# Rattus norvegicus Pigr (Polymeric immunoglobulin receptor)

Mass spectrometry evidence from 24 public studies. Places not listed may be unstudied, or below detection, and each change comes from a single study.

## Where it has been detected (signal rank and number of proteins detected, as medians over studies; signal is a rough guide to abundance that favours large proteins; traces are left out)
  bronchoalveolar lavage fluid; rank 15 of 470 (1 study)
  urine; rank 120 of 1900 (1 study)
  intestinal fluid; rank 76 of 480 (1 study)
  saliva; rank 78 of 360 (1 study)
  prostate; rank 660 of 3900 (1 study)
  primary hepatocytes; rank 650 of 2200 (1 study)
  liver; rank 970 of 3300 (12 studies, middle half 820 to 1100)
  submandibular gland; rank 1200 of 4700 (1 study)
  lung; rank 1700 of 5100 (3 studies, 760 to 1800)
  colon; rank 1000 of 1800 (1 study)

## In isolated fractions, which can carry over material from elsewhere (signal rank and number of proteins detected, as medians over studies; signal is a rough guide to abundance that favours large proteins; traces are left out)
  urine, extracellular vesicles; rank 73 of 410 (1 study)
  primary hepatocytes, culture medium; rank 180 of 720 (1 study)
  liver, microsomes; rank 700 of 5400 (1 study)

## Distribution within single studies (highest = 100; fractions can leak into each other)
  lung 100, kidney 22

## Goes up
  TNBS-induced ulcerative colitis vs untreated control [colon tissue of rats]: 4x (n=3)
  6 h after oleic acid vs before treatment [lung tissue of rats]: 1.6x (n=3)
  24 h after oleic acid vs before treatment [lung tissue of rats]: 1.8x (n=3)

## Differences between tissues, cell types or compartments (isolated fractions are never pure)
  brain vs liver [Rattus norvegicus]: quantified only in liver (n=3)
  kidney vs lung [Rattus norvegicus]: 9.1x lower (n=8, technical repeats)
  kidney vs liver [Rattus norvegicus]: quantified only in liver (n=3)
  liver vs brain [Rattus norvegicus]: quantified only in liver (n=8, technical repeats)
  lung vs kidney [Rattus norvegicus]: 4.2x higher (n=4)
  testis vs liver, both fresh frozen [Rattus norvegicus]: quantified only in liver frozen (n=4)
  testis vs liver [Rattus norvegicus]: quantified only in liver (n=3)